Title: Arabidopsis thaliana At2g45750 (Probable methyltransferase PMT16)

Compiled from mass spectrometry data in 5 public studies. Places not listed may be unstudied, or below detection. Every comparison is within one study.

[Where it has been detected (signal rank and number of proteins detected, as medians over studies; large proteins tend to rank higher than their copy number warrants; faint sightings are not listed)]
• mature pollen — rank 410 of 3700 (1 study)
• root — rank 2500 of 7100 (2 studies, 1300 to 3700)

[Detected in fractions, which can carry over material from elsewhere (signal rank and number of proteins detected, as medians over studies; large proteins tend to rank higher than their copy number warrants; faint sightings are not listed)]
• root, plasma membrane — rank 780 of 4800 (1 study)

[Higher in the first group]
• 150 mM NaCl for 2 days vs untreated, in Col-0 — seedlings of Arabidopsis thaliana Col-0 — quantified only in Col-0 salt (n=3)